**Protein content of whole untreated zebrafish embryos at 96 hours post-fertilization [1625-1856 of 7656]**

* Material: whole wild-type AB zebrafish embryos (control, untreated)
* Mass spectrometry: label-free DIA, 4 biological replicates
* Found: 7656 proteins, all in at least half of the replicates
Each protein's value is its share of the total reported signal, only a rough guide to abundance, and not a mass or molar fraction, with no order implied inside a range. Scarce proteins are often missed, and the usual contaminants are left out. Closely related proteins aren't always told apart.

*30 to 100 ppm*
acsl3 (Acyl-CoA synthetase long-chain family member 3b); actn1 (Alpha-actinin-1 isoform X5); adpgk2 (ADP-dependent glucokinase); ae1 (Anion exchange protein); ahctf1 (AT hook-containing transcription factor 1); apobb.2 (Apolipoprotein B-100); aqr (Intron-binding protein aquarius); arl6ip5 (PRA1 family protein); arpc5b (Actin-related protein 2/3 complex subunit 5); arrb2b (Arrestin, beta 2b isoform X2); atp6e (V-type proton ATPase subunit E 1); banf1 (Barrier-to-autointegration factor); bcam (Basal cell adhesion molecule isoform X1); bdh2 (Dehydrogenase/reductase SDR family member 6); brd4 (Bromodomain-containing protein 4); cald1a (Non-muscle caldesmon isoform X1); cb710 (Sodium/potassium-transporting ATPase subunit beta); cb831 (Endophilin-A2 isoform X1); cb836 (Tropomyosin 2 (beta)); cb880 (4-aminobutyrate aminotransferase, mitochondrial); cbr1 (carbonyl reductase (NADPH)); ccdc47 (PAT complex subunit CCDC47); cdh27 (Cadherin 27).
CH73-348L8.3 (Annexin); chd4a (DNA helicase); chd4b (DNA helicase); chmp6 (Charged multivesicular body protein 6); chunp6890 (V-type proton ATPase subunit H); cnot6 (poly(A)-specific ribonuclease); col5a3b (Collagen, type V, alpha 3b isoform X1); col6a4a (Collagen alpha-6(VI) chain); crygEM2-8 (Crystallin gamma EM2-8); cspg4 (Chondroitin sulfate proteoglycan 4); ctbp1 (C-terminal binding protein 1 isoform X1); cwc15 (Protein CWC15 homolog); dek (Protein DEK isoform X1); DKEYP-88A5.2 (NADH dehydrogenase [ubiquinone] iron-sulfur protein 4, mitochondrial); dnm1a (dynamin GTPase); dnmt1 (DNA (cytosine-5)-methyltransferase); dpp9 (Dipeptidyl peptidase 9); drb1 (RNA-binding motif protein 45); Drgal1-L1 (Galectin); eci1 (Enoyl-CoA delta isomerase 1, mitochondrial); ep400 (E1A-binding protein p400 isoform X1); fb01d07 (Translocon-associated protein subunit gamma); fb12c06 (Lipopolysaccharide-induced tumor necrosis factor-alpha factor-like).
fb18h07 (PRP40 pre-mRNA processing factor 40 homolog A (Yeast)); fb34h10 (Adapter molecule crk); fb53h03 (Adenosine kinase); fbp1 (fructose-bisphosphatase); fc02c04 (Snx12 protein); fc02d01 (Coronin); fc23d07 (Serine/threonine-protein phosphatase 2A activator); fd23d09 (Nuclear pore complex protein Nup153); fen1 (Flap endonuclease 1); fi28d07 (Nucleolar GTP-binding protein 1); fip1l1 (Pre-mRNA 3'-end-processing factor FIP1); fj19d10 (NADH dehydrogenase [ubiquinone] iron-sulfur protein 7, mitochondrial); fj81h04 (Sulfide quinone oxidoreductase); fk48e08 (formate--tetrahydrofolate ligase); fkbp10 (peptidylprolyl isomerase); gatad2a (GATA zinc finger domain-containing 2Ab); gcn1 (EIF-2-alpha kinase activator GCN1); gdap2 (Ganglioside-induced differentiation-associated protein 2); gnai2l (Guanine nucleotide binding protein (G protein), alpha inhibiting activity polypeptide 2); gpd1 (Glycerol-3-phosphate dehydrogenase); grb2 (Growth factor receptor-bound protein 2); gsk3b ([tau protein] kinase); hadhsc (Hydroxyacyl-CoA dehydrogenase).
he1.2 (Hatching enzyme 1.2); hm:zeh0438 (Cytochrome c oxidase subunit 5B, mitochondrial); iah1 (Isoamyl acetate-hydrolyzing esterase 1 homolog); im:7145364 (Protein transport protein Sec24C isoform X1); im:7151472 (Aldehyde dehydrogenase 16 family, member A1); im:7151680 (Malic enzyme); im:7153112 (Proteasome (Prosome, macropain) assembly Chaperone 3); im:7153495 (Polypyrimidine tract-binding protein 2); irf2bp2b (Interferon regulatory factor 2-binding protein 2-B); kdm3b (Lysine-specific demethylase); kny (Glypican-4 precursor); kpna5 (Importin subunit alpha-6); Ku70 (X-ray repair cross-complementing protein 6); lamc1 (Laminin subunit gamma-1); ldb1a (LIM domain-binding protein 1-A); LOC110437747 (NACHT, LRR and PYD domains-containing protein 3-like isoform X1); LOC563561 (Myc box-dependent-interacting protein 1-like isoform X1); LOC567058 (RNA-binding protein 6 isoform X1); lys-C (Lysozyme C); map1aa (Microtubule-associated protein 1A isoform X1); mapk14a (Mitogen-activated protein kinase 14A); mapta (Microtubule-associated protein); maptb (Microtubule-associated protein).
MARS (Methionine--tRNA ligase, cytoplasmic); MCM6m (DNA replication licensing factor MCM6); MGC163038 (Far upstream element-binding protein 2); mip1 (Aquaporin-0a); mtfr1l (Mitochondrial fission regulator 1-like); NAT1A (Eukaryotic translation initiation factor 4, gamma 2b); ndrg2 (Protein NDRG2); nectin1b (Nectin 1b); nipsnap3 (Nipsnap homolog 3A (C. elegans)); nomo (Nodal modulator); nras (GTPase NRas); nrd1a (Nardilysin); nrf1 (Nuclear respiratory factor 1); nup205 (Nuclear pore complex protein Nup205 isoform X1); nup210 (Nuclear pore membrane glycoprotein 210); nup85 (Nuclear pore complex protein Nup85); osbp (Oxysterol-binding protein); papss2 (3'-phosphoadenosine 5'-phosphosulfate synthase 2); parp2 (Poly [ADP-ribose] polymerase); pes (Pescadillo); plxna4 (Plexin-A4); poldip3 (Polymerase delta-interacting protein 3 isoform X1); ppp2r5e1 (Serine/threonine protein phosphatase 2A regulatory subunit).
prpf31 (U4/U6 small nuclear ribonucleoprotein Prp31); prps1a (ribose-phosphate diphosphokinase); prrc2b (Protein PRRC2B isoform X1); psmd11b (26S proteasome non-ATPase regulatory subunit 11B); purb (Transcriptional regulator protein Pur-beta); pym1 (Partner of Y14 and mago); rab13 (Ras-related protein Rab-13); rab21 (Ras-related protein Rab-21); rae1 (mRNA export factor); ranbp3b (RAN-binding protein 3b); rbm17 (Splicing factor 45); rbm22 (Pre-mRNA-splicing factor RBM22); reep5 (Receptor expression-enhancing protein 5); rtcb (RNA-splicing ligase RtcB homolog); rtn1 (Reticulon); rtn4 (Reticulon); sara2 (GTP-binding protein SAR1b); sb:cb1007 (Flavin-containing monooxygenase); sb:cb892 (Fibrinogen alpha chain); scamp5 (Secretory carrier-associated membrane protein 5); sept10 (Septin); sept15 (Septin); sept8b/sept8a (Septin-8-B).
serpinf1 (Pigment epithelium-derived factor precursor); sf3b1 (Splicing factor 3B subunit 1 isoform X1); sh3bgrl (SH3 domain-binding glutamic acid-rich-like protein); si:ch211-102c2.6 (Transcobalamin II); si:ch211-137a8.4 (Myb-like protein X); si:ch211-14c7.2 (Periaxin isoform X1); si:ch211-153b23.5 (ES1 protein homolog, mitochondrial); si:ch211-166a6.5 (Clustered mitochondria protein homolog); si:ch211-55g3.6 (Crystallin, gamma M2d16); si:ch211-9d9.5 (Dolichyl-diphosphooligosaccharide--protein glycosyltransferase subunit DAD1); si:ch73-15b2.6 (Mitochondrial import receptor subunit TOM6 homolog); si:ch73-22o12.1 (Poliovirus receptor-like isoform X1); si:dkey-222n6.2 (Keratin, type II cytoskeletal 8); si:dkey-38l12.3 (Carboxylic ester hydrolase); si:dkey-57m14.1 (methylcrotonoyl-CoA carboxylase); si:dkey-72g22.1 (Cullin-associated NEDD8-dissociated protein 2); si:dkey-87o1.2 (Si:dkey-87o1.2); si:dkeyp-35b8.5 (DNA ligase); si:dkeyp-46h3.2 (Rhamnose binding lectin-like precursor isoform X1); Sk-Tmod (Sk-tropomodulin); sly1 (Novel vesicle-transport related protein); smu1 (WD40 repeat-containing protein SMU1); soga3 (Protein SOGA3 isoform X1).
sumo1 (Small ubiquitin-related modifier 1); thbs4b (Thrombospondin-4-B); tmco1 (Calcium load-activated calcium channel); tsta3 (GDP-L-fucose synthase); uba5 (Ubiquitin-like modifier-activating enzyme 5); ubl5 (Ubiquitin-like protein 5); unm_hu7910 (Aspartyl/asparaginyl beta-hydroxylase isoform X1); usp10 (Ubiquitin carboxyl-terminal hydrolase); vamp1 (Vesicle-associated membrane protein 1); vps29 (Vacuolar protein sorting-associated protein 29); vtn (Vitronectin b); wars (Tryptophan--tRNA ligase, cytoplasmic); wu:fa03a09 (Sidoreflexin); wu:fa19h06 (COP9 constitutive photomorphogenic homolog subunit 7A); wu:fa28b06 (Heterogeneous nuclear ribonucleoprotein D0); wu:fb09c07 (Actin-related protein 2/3 complex subunit 5); wu:fb18f10 (Antithrombin); wu:fb25g12 (Membrane-associated progesterone receptor component 2); wu:fb26a05 (Basigin); wu:fb92d04 (Myristoylated alanine-rich protein kinase C substrate b); wu:fb96b08 (Mitochondrial import receptor subunit TOM34); wu:fc02d09 (Metaxin-2); wu:fc66a10 (glutamate dehydrogenase).
wu:fi15h09 (Novel protein similar to vertebrate Ras family); wu:fj17f09 (Ubiquitin carboxyl-terminal hydrolase); wu:fj36c01 (DMbeta1); wu:fj61d12 (Ammonium transporter Rh type A); wu:fk53a11 (Purpurin); wu:fk82c03 (Uncharacterized protein LOC559113); wu:fq15f04 (Echinoderm microtubule-associated protein-like 2); zc3h14 (Zinc finger CCCH domain-containing protein 14); zfr (Zinc finger RNA-binding protein); zfZPC (Chorion proteic component); zgc:100851 (Sidoreflexin); zgc:101810 (Actin-related protein 2); zgc:103420 (cathepsin X); zgc:110133 (Gamma-synuclein); zgc:110227 (Splicesome-associated factor 61); zgc:110670 (Prolyl endopeptidase); zgc:112431 (Dynactin subunit 4); zgc:113902 (Importin subunit alpha); zgc:136222 (Integrin alpha V); zgc:136570 (Microsomal glutathione S-transferase 2); zgc:153679 (Dehydrogenase/reductase SDR family member 12); zgc:153956 (ADP-dependent glucokinase); zgc:158397 (Farnesyltransferase, CAAX box, alpha).
zgc:162968 (Taxilin beta b); zgc:171680 (Zyxin); zgc:55435 (Nuclear pore complex protein Nup155); zgc:55524 (V-type proton ATPase subunit D); zgc:56235 (Voltage-dependent anion-selective channel protein 2-like); zgc:56605 (Asparagine synthetase [glutamine-hydrolyzing]); zgc:63718 (Phosphoglucomutase-1); zgc:65873 (UPF0690 protein C1orf52 homolog); zgc:73175 (Exosc4 protein); zgc:76940 (Serine/threonine-protein phosphatase); zgc:77049 (EH-domain containing 1a isoform X1); zgc:77113 (phosphoglucomutase (alpha-D-glucose-1,6-bisphosphate-dependent)); zgc:77372 (Serine and arginine-rich-splicing factor 10b); zgc:77542 (LIM and SH3 domain protein 1); zgc:85610 (Phosphoribosyl pyrophosphate synthase-associated protein 2); zgc:85981 (Carboxypeptidase E); zgc:91854 (Flavin reductase (NADPH)); zgc:91856 (cAMP-dependent protein kinase); zgc:91927 (Spliceosome-associated factor 1, recruiter of U4/U6.U5 tri-snRNP); zgc:91999 (Uncharacterized protein LOC445104); zgc:92286 (Renalase); zgc:92472 (Twf1b protein); zgc:92551 (Zgc:152816).
zgc:92573 (Signal recognition particle subunit SRP68); znf185 (Zgc:152778).